**MG 20:4**

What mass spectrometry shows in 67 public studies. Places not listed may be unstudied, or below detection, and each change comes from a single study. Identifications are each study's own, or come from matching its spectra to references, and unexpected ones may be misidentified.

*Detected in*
* blood plasma (Homo sapiens); 14 studies
* blood serum (Mus musculus); 6 studies
* liver (Mus musculus); 4 studies
* blood plasma (Mus musculus); 3 studies
* cerebral cortex (Mus musculus); 2 studies
* lung (Mus musculus); 2 studies
* feces (Mus musculus); 2 studies
* blood plasma (Rattus norvegicus); 2 studies
* right ventricle (Rattus norvegicus); 2 studies
* MDCK cells (Canis lupus familiaris); 1 study
* skeletal muscle (Danio rerio); 1 study
* blood serum (Homo sapiens); 1 study
* liver (Homo sapiens); 1 study
* blood (Homo sapiens); 1 study
* fallopian tube epithelial cells (Homo sapiens); 1 study
* ovarian cancer cells (Homo sapiens); 1 study
* amniotic fluid (Homo sapiens); 1 study
* MIA PaCa-2 cells (Homo sapiens); 1 study
* frontal cortex (Homo sapiens); 1 study
* liver (Macaca fascicularis); 1 study
* hepatic portal vein serum (Macaca fascicularis); 1 study
* bronchoalveolar lavage fluid (Macaca mulatta); 1 study
* left lung (Macaca mulatta); 1 study
* right lung (Macaca mulatta); 1 study
* trachea (Macaca mulatta); 1 study
* blood plasma (Mirounga angustirostris); 1 study
* hindbrain (Mus musculus); 1 study
* adipose tissue (Mus musculus); 1 study
* sciatic nerve (Mus musculus); 1 study
* cecal contents (Mus musculus); 1 study
* cecal contents (Mus musculus with Clostridioides difficile); 1 study
* epididymal adipose tissue (Mus musculus); 1 study
* skeletal muscle (Mus musculus); 1 study
* kidney cortex (Mus musculus); 1 study
* small intestine contents (Mus musculus); 1 study
* liver tumor (Mus musculus); 1 study
* blood plasma (Mus musculus with Plasmodium chabaudi); 1 study
* cecum (Mus musculus with Escherichia coli); 1 study
* cecum (Mus musculus); 1 study
* cultured kidney cells (Mus musculus); 1 study
* heart (Mus musculus); 1 study
* colon contents (Mus musculus); 1 study
* lung (Mus musculus with Mycobacterium tuberculosis); 1 study
* colon mucosa (Mus musculus); 1 study
* proximal small intestine contents (Mus musculus); 1 study
* mid small intestine contents (Mus musculus); 1 study
* distal small intestine contents (Mus musculus); 1 study
* gastrocnemius muscle (Mus musculus); 1 study
* brain (Mus musculus); 1 study
* CD4+ T cells (Mus musculus); 1 study
* cortex (Mus musculus); 1 study
* white adipose tissue (Myotis lucifugus); 1 study
* blood plasma (Ovis aries); 1 study
* adipose tissue (Ovis aries); 1 study
* carotid artery (Ovis aries); 1 study
* pulmonary artery (Ovis aries); 1 study
* uterine artery (Ovis aries); 1 study
* hypothalamus (Rattus norvegicus); 1 study
* liver (Rattus norvegicus); 1 study
* hippocampus (Rattus norvegicus); 1 study

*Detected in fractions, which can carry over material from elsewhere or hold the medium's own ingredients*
* SH-SY5Y cells, endolysosomes (Homo sapiens); 1 study

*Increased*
* plasma of adult male Sprague-Dawley rats; albiflorin vs saline, in chronically stressed rats: 2x (n=8)
* serum of adult male C57BL/6J mice; ozone vs air exposure, both on normal drinking water: 1.6x (n=8)
* serum of adult male C57BL/6J mice; antibiotic cocktail vs normal drinking water, both exposed to air: 2.7x (n=7)
* cecal content of cefoperazone-treated adult C57BL/6 mice; 30 h after C. difficile challenge vs before challenge: 4.4x (n=7)
* human feces; colorectal cancer vs healthy controls: 2.8x (n=30)
* lung tissue of adult male C57BL/6J mice; ozone vs air, both on control water: 2.4x (n=8)
* lung tissue of adult male C57BL/6J mice; ozone vs air, both on antibiotic water: 1.6x (n=7)
* luminal contents of the stomach of C57BL/6 mice; amoxicillin vs vehicle: 2.7x (n=6)

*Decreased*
* in vitro differentiated CD4+ T cells from wild-type C57BL/6 mice; Th17 conditions vs no added cytokines, wild type: 17x (n=3)
* brain cortex of adult male mice; PS19 tauopathy model vs wild type, both on corn oil: 1.5x (n=10)
* luminal contents of the distal small intestine of C57BL/6 mice; amoxicillin vs vehicle: 2.4x (n=6)
* lung of adult female BALB/c mice; 12 weeks after Mycobacterium tuberculosis infection vs uninfected: 2.3x (n=5)